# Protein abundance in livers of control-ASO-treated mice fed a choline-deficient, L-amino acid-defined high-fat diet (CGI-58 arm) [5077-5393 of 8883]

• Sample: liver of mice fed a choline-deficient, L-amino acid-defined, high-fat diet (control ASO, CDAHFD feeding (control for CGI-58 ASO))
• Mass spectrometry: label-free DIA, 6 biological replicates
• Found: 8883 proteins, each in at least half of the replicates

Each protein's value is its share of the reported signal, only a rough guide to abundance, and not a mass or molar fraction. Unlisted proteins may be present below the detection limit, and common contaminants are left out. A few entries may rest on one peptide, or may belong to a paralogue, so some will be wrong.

WD repeat and FYVE domain-containing protein 2 (Wdfy2): 5.2 ppm; LIM domain-containing protein 1 (Limd1): 5.2 ppm; Charged multivesicular body protein 7 (Chmp7): 5.2 ppm; Pentatricopeptide repeat-containing protein 1, mitochondrial (Ptcd1): 5.2 ppm; Interferon-induced transmembrane protein 3 (Ifitm3): 5.2 ppm; Uncharacterized protein CXorf38 homolog (Q8C5K5): 5.2 ppm; Thioredoxin reductase 3 (Txnrd3): 5.2 ppm; SNARE-associated protein Snapin (Snapin): 5.2 ppm; Receptor-interacting serine/threonine-protein kinase 3 (Ripk3): 5.2 ppm; Protein CLN8 (Cln8): 5.2 ppm; Acyl-coenzyme A synthetase ACSM2, mitochondrial (Acsm2): 5.2 ppm; GDNF family receptor alpha-1 (Gfra1): 5.1 ppm; CD48 antigen (Cd48): 5.1 ppm; Pre-mRNA-splicing factor SYF2 (Syf2): 5.1 ppm; Immunoglobulin kappa chain variable 19-93 (Igkv19-93): 5.1 ppm; Protein mono-ADP-ribosyltransferase PARP10 (Parp10): 5.1 ppm; Rab GTPase-activating protein 1-like (Rabgap1l): 5.1 ppm; Protein farnesyltransferase subunit beta (Fntb): 5.1 ppm; CCAAT/enhancer-binding protein zeta (Cebpz): 5.1 ppm; Peroxisomal N(1)-acetyl-spermine/spermidine oxidase (Paox): 5.1 ppm; Dedicator of cytokinesis protein 7 (Dock7): 5.1 ppm.
DExD/H box helicase 60 (Ddx60): 5.1 ppm; Phospholipase A1 member A (Pla1a): 5.1 ppm; Insulin-like growth factor 1 (Igf1): 5.1 ppm; tRNA-splicing endonuclease subunit Sen34 (Tsen34): 5.1 ppm; Apolipoprotein D (Apod): 5.1 ppm; E3 ubiquitin-protein ligase SMURF2 (Smurf2): 5.1 ppm; Protein YIF1A (Yif1a): 5.1 ppm; Sodium-dependent phosphate transporter 2 (Slc20a2): 5.1 ppm; Carboxypeptidase D (Cpd): 5.1 ppm; Eukaryotic translation initiation factor 4E-binding protein 1 (Eif4ebp1): 5.1 ppm; Homocysteine-responsive endoplasmic reticulum-resident ubiquitin-like domain member 2 protein (Herpud2): 5.1 ppm; Ectonucleotide pyrophosphatase/phosphodiesterase family member 5 (Enpp5): 5.1 ppm; N-acylethanolamine-hydrolyzing acid amidase (Naaa): 5.1 ppm; Rho guanine nucleotide exchange factor 2 (Arhgef2): 5.1 ppm; Zinc fingers and homeoboxes protein 2 (Zhx2): 5.1 ppm; HEAT repeat-containing protein 5A (Heatr5a): 5 ppm; Pumilio homolog 3 (Pum3): 5 ppm; Metastasis-associated protein MTA1 (Mta1): 5 ppm; Sodium/hydrogen exchanger 6 (Slc9a6): 5 ppm; Sodium/hydrogen exchanger 9 (Slc9a9): 5 ppm; Cyclin-dependent kinase 18 (Cdk18): 5 ppm.
Bromodomain-containing protein 8 (Brd8): 5 ppm; E3 ubiquitin-protein ligase makorin-2 (Mkrn2): 5 ppm; Phosphatidylinositol 3,4,5-trisphosphate 5-phosphatase 2 (Inppl1): 5 ppm; Protein BRICK1 (Brk1): 5 ppm; Death-associated protein kinase 1 (Dapk1): 5 ppm; Zinc finger protein 512 (Znf512): 5 ppm; WAS/WASL-interacting protein family member 1 (Wipf1): 5 ppm; Fasciculation and elongation protein zeta-2 (Fez2): 5 ppm; Replication factor C subunit 4 (Rfc4): 5 ppm; Serine/threonine-protein phosphatase 6 regulatory ankyrin repeat subunit B (Ankrd44): 5 ppm; Integrator complex subunit 7 (Ints7): 5 ppm; Sodium-coupled neutral amino acid transporter 7 (Slc38a7): 5 ppm; Rab-3A-interacting protein (Rab3ip): 5 ppm; Syndetin (Vps50): 5 ppm; tRNA (guanine(37)-N(1))-methyltransferase (Trmt5): 5 ppm; Integrator complex subunit 4 (Ints4): 5 ppm; SLIT-ROBO Rho GTPase-activating protein 2 (Srgap2): 5 ppm; Probable ribosome biogenesis protein RLP24 (Rsl24d1): 5 ppm; Rhophilin-2 (Rhpn2): 5 ppm; Mitochondrial import receptor subunit TOM40B (Tomm40l): 5 ppm; GTP-binding protein 8 (Gtpbp8): 5 ppm.
Protein phosphatase PTC7 homolog (Pptc7): 5 ppm; Coiled-coil domain-containing protein 171 (Ccdc171): 5 ppm; Mediator of RNA polymerase II transcription subunit 20 (Med20): 5 ppm; Thioredoxin-interacting protein (Txnip): 5 ppm; Zinc finger FYVE domain-containing protein 16 (Zfyve16): 5 ppm; Dedicator of cytokinesis protein 9 (Dock9): 5 ppm; Integrin alpha-3 (Itga3): 5 ppm; Spindlin-1 (Spin1): 5 ppm; U3 small nucleolar RNA-associated protein 4 homolog (Utp4): 5 ppm; Deoxyhypusine hydroxylase (Dohh): 5 ppm; AT-rich interactive domain-containing protein 1B (Arid1b): 5 ppm; Large ribosomal subunit protein mL55 (Mrpl55): 5 ppm; RCC1 and BTB domain-containing protein 1 (Rcbtb1/Rcbtb2): 5 ppm; Structural maintenance of chromosomes flexible hinge domain-containing protein 1 (Smchd1): 5 ppm; Twisted gastrulation protein homolog 1 (Twsg1): 5 ppm; Ribosome biogenesis protein SLX9 homolog (Slx9): 5 ppm; Ribosome biogenesis protein NSA2 homolog (Nsa2): 5 ppm; Arylsulfatase A (Arsa): 5 ppm; Polyphosphoinositide phosphatase (Fig4): 5 ppm; Tyrosine-protein kinase Fer (Fer): 5 ppm; PDZ domain-containing protein 11 (Pdzd11): 5 ppm.
Target of rapamycin complex 2 subunit MAPKAP1 (Mapkap1): 5 ppm; Serine/threonine-protein kinase PRP4 homolog (Prp4k): 5 ppm; Cytochrome c oxidase assembly protein COX18, mitochondrial (Cox18): 5 ppm; Protein Abitram (Abitram): 5 ppm; MORF4 family-associated protein 1 (Mrfap1): 5 ppm; Rho guanine nucleotide exchange factor 6 (Arhgef6): 5 ppm; BMP-2-inducible protein kinase (Bmp2k): 4.9 ppm; Beta-parvin (Parvb): 4.9 ppm; Resistin-like gamma (Retnlg): 4.9 ppm; Pyrin and HIN domain-containing protein 1 (Pyhin1): 4.9 ppm; Leucine zipper protein 1 (Luzp1): 4.9 ppm; Centriolin (Cntrl): 4.9 ppm; Solute carrier family 22 member 3 (Slc22a3): 4.9 ppm; Geranylgeranyl pyrophosphate synthase (Ggps1): 4.9 ppm; Neurabin-2 (Ppp1r9b): 4.9 ppm; Putative divalent cation/proton antiporter TMEM165 (Tmem165): 4.9 ppm; Golgi pH regulator (Gpr89): 4.9 ppm; Charged multivesicular body protein 2b (Chmp2b): 4.9 ppm; Equilibrative nucleobase transporter 1 (Slc43a3): 4.9 ppm; Dynein axonemal assembly factor 10 (Dnaaf10): 4.9 ppm; H/ACA ribonucleoprotein complex subunit 3 (Nop10): 4.9 ppm.
Vesicle transport through interaction with t-SNAREs homolog 1A (Vti1a): 4.9 ppm; Serine palmitoyltransferase 1 (Sptlc1): 4.9 ppm; Volume-regulated anion channel subunit LRRC8D (Lrrc8d): 4.9 ppm; 6-phosphofructo-2-kinase/fructose-2, 6-biphosphatase 3 splice variant 3 (Pfkfb3): 4.9 ppm; Phospholipid-transporting ATPase IC (Atp8b1): 4.9 ppm; Vacuolar protein sorting-associated protein 8 homolog (Vps8): 4.9 ppm; Mitotic spindle assembly checkpoint protein MAD1 (Mad1l1): 4.9 ppm; Integrator complex subunit 8 (Ints8): 4.9 ppm; Solute carrier family 25 member 33 (Slc25a33/Slc25a36): 4.9 ppm; NEDD4-binding protein 2-like 1 (N4bp2l1): 4.9 ppm; Large ribosomal subunit protein bL33m (Mrpl33): 4.9 ppm; Crystallin beta-gamma domain containing 1 (Crybg1): 4.9 ppm; FERM domain-containing protein 8 (Frmd8): 4.9 ppm; ATP-dependent RNA helicase DDX51 (Ddx51): 4.9 ppm; Transmembrane protein 102 (Tmem102): 4.9 ppm; Formin-binding protein 1-like (Fnbp1l): 4.9 ppm; H-2 class II histocompatibility antigen, A-K alpha chain (H2-Aa): 4.9 ppm; Protein RRP5 homolog (Pdcd11): 4.9 ppm; Ragulator complex protein LAMTOR4 (Lamtor4): 4.9 ppm; Endothelial cell-specific chemotaxis regulator (Ecscr): 4.9 ppm; Son of sevenless homolog 1 (Sos1/Sos2): 4.9 ppm.
DNA ligase 3 (Lig3): 4.9 ppm; Nck-associated protein 1-like (Nckap1l): 4.9 ppm; Collagen alpha-4(IV) chain (Col4a4): 4.9 ppm; Multivesicular body subunit 12A (Mvb12a): 4.9 ppm; Dimethyladenosine transferase (Dimt1): 4.9 ppm; Inositol-tetrakisphosphate 1-kinase (Itpk1): 4.8 ppm; Zinc finger CCCH domain-containing protein 13 (Zc3h13): 4.8 ppm; Cyclic AMP-responsive element-binding protein 3-like protein 3 (Creb3l3): 4.8 ppm; DEP domain-containing protein 7 (Depdc7): 4.8 ppm; Zinc finger CCHC domain-containing protein 24 (Zcchc24): 4.8 ppm; Integrator complex subunit 10 (Ints10): 4.8 ppm; PHD finger protein 3 (Phf3): 4.8 ppm; Amyloid beta precursor like protein 2 (Aplp2): 4.8 ppm; Protein FAM3A (Fam3a): 4.8 ppm; Probable ATP-dependent RNA helicase DDX10 (Ddx10): 4.8 ppm; Toll-like receptor 3 (Tlr3): 4.8 ppm; WD repeat-containing protein 46 (Wdr46): 4.8 ppm; Retinoblastoma-binding protein 5 (Rbbp5): 4.8 ppm; TNF receptor-associated factor 6 (Traf6): 4.8 ppm; Oxidoreductase-like domain-containing protein 1 (Oxld1): 4.8 ppm; Ubiquitin domain-containing protein 1 (Ubtd1/Ubtd2): 4.8 ppm.
NK13 (Serpinb6b): 4.8 ppm; E3 ubiquitin-protein ligase RNF135 (Rnf135): 4.8 ppm; Nucleoplasmin-3 (Npm3): 4.8 ppm; Dynein axonemal assembly factor 5 (Dnaaf5): 4.8 ppm; Neuropilin-1 (Nrp1): 4.8 ppm; Ras-related protein Rab-27B (Rab27b): 4.8 ppm; SAM and SH3 domain-containing protein 1 (Sash1): 4.8 ppm; Dynamin-binding protein (Dnmbp): 4.8 ppm; Coenzyme Q10A (Coq10a): 4.8 ppm; Rho guanine nucleotide exchange factor (GEF) 26 (Arhgef26): 4.8 ppm; Protein FAM151B (Fam151b): 4.8 ppm; Cohesin subunit SA-1 (Stag1): 4.8 ppm; RNA-binding protein 42 (Rbm42): 4.8 ppm; DNA repair protein XRCC4 (Xrcc4): 4.8 ppm; Polyglutamine-binding protein 1 (Pqbp1): 4.8 ppm; Protein strawberry notch homolog 1 (Sbno1/Sbno2): 4.8 ppm; YTH domain-containing family protein 1 (Ythdf1): 4.8 ppm; Tyrosine-protein kinase Fgr (Fgr): 4.8 ppm; Histone-lysine N-methyltransferase NSD3 (Nsd3): 4.8 ppm; Protein CEBPZOS (Cebpzos): 4.8 ppm; Polypyrimidine tract-binding protein 2 (Ptbp2): 4.8 ppm.
Peroxidasin homolog (Pxdn): 4.8 ppm; Platelet-activating factor acetylhydrolase (Pla2g7): 4.8 ppm; Metal transporter CNNM3 (Cnnm3): 4.8 ppm; Hemoglobin subunit epsilon-Y2 (Hbb-y): 4.8 ppm; Cytosolic phospholipase A2 (Pla2g4a): 4.8 ppm; G-protein coupled receptor-associated protein LMBRD2 (Lmbrd2): 4.8 ppm; FYN-binding protein 1 (Fyb1): 4.8 ppm; Protein phosphatase 1 regulatory subunit 14A (Ppp1r14a): 4.8 ppm; Transcription initiation factor TFIID subunit 9 (Taf9/Taf9b): 4.8 ppm; Vacuolar protein sorting-associated protein 37C (Vps37c): 4.8 ppm; Golgi reassembly-stacking protein 1 (Gorasp1): 4.8 ppm; Peroxisomal membrane protein 4 (Pxmp4): 4.7 ppm; Protein TANC1 (Tanc1): 4.7 ppm; Protein angel homolog 2 (Angel2): 4.7 ppm; Calmodulin-regulated spectrin-associated protein 3 (Camsap3): 4.7 ppm; Bromodomain-containing protein 2 (Brd2): 4.7 ppm; Major facilitator superfamily domain-containing protein 10 (Mfsd10): 4.7 ppm; Formin-like protein 1 (Fmnl1): 4.7 ppm; Glucose 1,6-bisphosphate synthase (Pgm2l1): 4.7 ppm; Serine/threonine-protein kinase Nek6 (Nek6): 4.7 ppm; Glycosyltransferase 1 domain-containing protein 1 (Glt1d1): 4.7 ppm.
Peptidyl-prolyl cis-trans isomerase-like 4 (Ppil4): 4.7 ppm; Palmitoyltransferase ZDHHC6 (Zdhhc6): 4.7 ppm; Protein misato homolog 1 (Msto1): 4.7 ppm; XIAP-associated factor 1 (Xaf1): 4.7 ppm; DNA polymerase delta subunit 3 (Pold3): 4.7 ppm; Kinesin-like protein KIF16B (Kif16b): 4.7 ppm; Iron-responsive element-binding protein 2 (Ireb2): 4.7 ppm; Phosphatidylinositol 4,5-bisphosphate 3-kinase catalytic subunit beta isoform (Pik3cb): 4.7 ppm; Regulation of nuclear pre-mRNA domain-containing protein 1A (Rprd1a): 4.7 ppm; Acyl-coenzyme A amino acid N-acyltransferase 2 (Acnat2): 4.7 ppm; DnaJ homolog subfamily C member 21 (Dnajc21): 4.7 ppm; Phosphatidylinositol 4-phosphate 5-kinase type-1 gamma (Pip5k1c): 4.7 ppm; Transmembrane protein 41B (Tmem41b): 4.7 ppm; Trafficking protein particle complex subunit 1 (Trappc1): 4.7 ppm; Vacuolar protein sorting-associated protein 18 homolog (Vps18): 4.7 ppm; Nucleolar complex protein 4 homolog (Noc4l): 4.7 ppm; E3 ubiquitin-protein ligase XIAP (Xiap): 4.7 ppm; T-cell activation inhibitor, mitochondrial (TCAIM): 4.7 ppm; DNA damage-regulated autophagy modulator protein 2 (Dram2): 4.7 ppm; Peptidyl-prolyl cis-trans isomerase-like 3 (Ppil3): 4.7 ppm; Importin-8 (Ipo8): 4.7 ppm.
H-2 class II histocompatibility antigen, A-D beta chain (H2-Ab1): 4.7 ppm; Ectonucleoside triphosphate diphosphohydrolase 2 (Entpd2): 4.7 ppm; Neogenin (Neo1): 4.7 ppm; N-alpha-acetyltransferase 40 (Naa40): 4.7 ppm; ER membrane protein complex subunit 9 (Emc9): 4.7 ppm; Transmembrane protein 87A (Tmem87a): 4.7 ppm; Dedicator of cytokinesis protein 6 (Dock6): 4.7 ppm; Protein O-mannosyl-transferase TMEM260 (Tmem260): 4.7 ppm; Coronin-2B (Coro2b): 4.7 ppm; U3 small nucleolar ribonucleoprotein protein MPP10 (Mphosph10): 4.7 ppm; Serine/threonine-protein kinase VRK2 (Vrk2): 4.7 ppm; Macoilin (Maco1): 4.7 ppm; Centrosomal protein of 170 kDa protein B (Cep170b): 4.7 ppm; Polyribonucleotide 5'-hydroxyl-kinase Clp1 (Clp1): 4.7 ppm; tRNA wybutosine-synthesizing protein 5 (Tyw5): 4.7 ppm; Anion exchange protein 2 (Slc4a2): 4.7 ppm; WD repeat-containing protein 20 (Wdr20): 4.7 ppm; GRAM domain-containing protein 2B (Gramd2b): 4.7 ppm; Tetratricopeptide repeat protein 9C (Ttc9c): 4.7 ppm; Diacylglycerol lipase-beta (Daglb): 4.6 ppm; Replication factor C subunit 5 (Rfc5): 4.6 ppm.
Solute carrier family 2, facilitated glucose transporter member 1 (Slc2a1): 4.6 ppm; Growth hormone receptor (Ghr): 4.6 ppm; 1-phosphatidylinositol 4,5-bisphosphate phosphodiesterase gamma-2 (Plcg2): 4.6 ppm; Torsin-3A (Tor3a): 4.6 ppm; PX domain-containing protein 1 (Pxdc1): 4.6 ppm; Trafficking protein particle complex subunit 6B (Trappc6b): 4.6 ppm; Protein prenyltransferase alpha subunit repeat containing 1 (Ptar1): 4.6 ppm; RING-type E3 ubiquitin-protein ligase PPIL2 (Ppil2): 4.6 ppm; Leucine-rich repeat and calponin homology domain-containing protein 1 (Lrch1): 4.6 ppm; Endoribonuclease Dicer (Dicer1): 4.6 ppm; Ataxin-3 (Atxn3): 4.6 ppm; Seipin (Bscl2): 4.6 ppm; Adhesion G protein-coupled receptor F5 (Adgrf5): 4.6 ppm; Trafficking protein particle complex subunit 9 (Trappc9): 4.6 ppm; Hexokinase HKDC1 (Hkdc1/Hk2): 4.6 ppm; Cytoplasmic FMR1-interacting protein 2 (Cyfip2): 4.6 ppm; Transmembrane protein with metallophosphoesterase domain (Tmppe): 4.6 ppm; Ubiquitin-conjugating enzyme E2 G1 (Ube2g1): 4.6 ppm; NAD-dependent protein lipoamidase sirtuin-4, mitochondrial (Sirt4): 4.6 ppm; Ephrin type-A receptor 2 (Epha2): 4.6 ppm; DDB1- and CUL4-associated factor 13 (Dcaf13): 4.6 ppm.
Immunoglobulin kappa chain variable 12-41 (Igkv12-41): 4.6 ppm; Putative GTP-binding protein 6 (Gtpbp6): 4.6 ppm; Purine nucleoside phosphorylase LACC1 (Lacc1): 4.6 ppm; Hepatocyte nuclear factor 6 (Onecut1/Onecut3/Onecut2): 4.6 ppm; Forkhead box protein K1 (Foxk1): 4.6 ppm; Transmembrane protein 201 (Tmem201): 4.6 ppm; Disco-interacting protein 2 homolog B (Dip2b): 4.6 ppm; Tumor suppressor candidate 2 (Tusc2): 4.6 ppm; Autophagy-related protein 2 homolog A (Atg2a): 4.6 ppm; Centrin-3 (Cetn3): 4.6 ppm; Nucleolar complex protein 3 homolog (Noc3l): 4.6 ppm; DnaJ homolog subfamily C member 24 (Dnajc24): 4.6 ppm; Lysosomal cobalamin transport escort protein LMBD1 (Lmbrd1): 4.6 ppm; RNA polymerase II elongation factor ELL (Ell): 4.6 ppm; Syntaxin-2 (Stx2): 4.6 ppm; Secretory carrier-associated membrane protein 5 (Scamp5): 4.6 ppm; EH domain-binding protein 1-like protein 1 (Ehbp1l1): 4.6 ppm; NF-kappa-B inhibitor-interacting Ras-like protein 2 (Nkiras2): 4.6 ppm; Pre-mRNA-splicing regulator WTAP (Wtap): 4.6 ppm; Ribosomal RNA processing protein 1 homolog A (Rrp1): 4.6 ppm; Phosphatidate cytidylyltransferase, mitochondrial (Tamm41): 4.6 ppm.
Phosphatidylinositol 4-kinase beta (Pi4kb): 4.6 ppm; SURP and G-patch domain-containing protein 1 (Sugp1): 4.6 ppm; U3 small nucleolar ribonucleoprotein protein IMP3 (Imp3): 4.6 ppm; Myomegalin (Pde4dip): 4.5 ppm; Maestro heat-like repeat-containing protein family member 1 (Mroh1): 4.5 ppm; Glomulin (Glmn): 4.5 ppm; TLE family member 5 (Tle5): 4.5 ppm; IQ motif and SEC7 domain-containing protein 1 (Iqsec1): 4.5 ppm; Insulin receptor substrate 1 (Irs1): 4.5 ppm; Hematopoietic prostaglandin D synthase (Hpgds): 4.5 ppm; GRB2-associated and regulator of MAPK protein (Garem1): 4.5 ppm; Breast cancer anti-estrogen resistance protein 3 homolog (Bcar3): 4.5 ppm; Calcium uptake protein 2, mitochondrial (Micu2): 4.5 ppm; Hepcidin-2 (Hamp2/Hamp): 4.5 ppm; tRNA (32-2'-O)-methyltransferase regulator THADA (Thada): 4.5 ppm; Protein polybromo-1 (Pbrm1): 4.5 ppm; ER membrane protein complex subunit 5 (Mmgt1): 4.5 ppm; Nestin (Nes): 4.5 ppm; CTD nuclear envelope phosphatase 1 (Ctdnep1): 4.5 ppm; Putative pre-mRNA-splicing factor ATP-dependent RNA helicase DHX32 (Dhx32): 4.5 ppm; 2-(3-amino-3-carboxypropyl)histidine synthase subunit 2 (Dph2): 4.5 ppm.
Protein KIBRA (Wwc1): 4.5 ppm; Sickle tail protein (Skt): 4.5 ppm; Bone morphogenetic protein 1 (Bmp1): 4.5 ppm; Ectonucleoside triphosphate diphosphohydrolase 6 (Entpd6): 4.5 ppm; E3 ubiquitin-protein ligase UBR5 (Ubr5): 4.5 ppm; Protein Churchill (Churc1): 4.5 ppm; Trafficking protein particle complex subunit 10 (Trappc10): 4.5 ppm; Hyaluronidase-1 (Hyal1): 4.5 ppm; Phosphatidylinositol 4-phosphate 5-kinase type-1 alpha (Pip5k1a): 4.5 ppm; RB1-inducible coiled-coil protein 1 (Rb1cc1): 4.5 ppm; Replication termination factor 2 (Rtf2): 4.5 ppm; Arf-GAP with GTPase, ANK repeat and PH domain-containing protein 3 (Agap3): 4.5 ppm; Translocating chain-associated membrane protein 2 (Tram2): 4.5 ppm; Glial fibrillary acidic protein (Gfap): 4.5 ppm; Set1/Ash2 histone methyltransferase complex subunit ASH2 (Ash2l): 4.5 ppm; Integrin alpha-6 (Itga6): 4.5 ppm; Beta-chimaerin (Chn2): 4.5 ppm; Large neutral amino acids transporter small subunit 1 (Slc7a5): 4.5 ppm; Tuberin (Tsc2): 4.5 ppm; Nucleoside diphosphate-linked moiety X motif 6 (Nudt6): 4.5 ppm; Cytospin-A (Specc1l): 4.5 ppm.
Proteoglycan 4 (Prg4): 4.5 ppm; Short coiled-coil protein (Scoc): 4.5 ppm.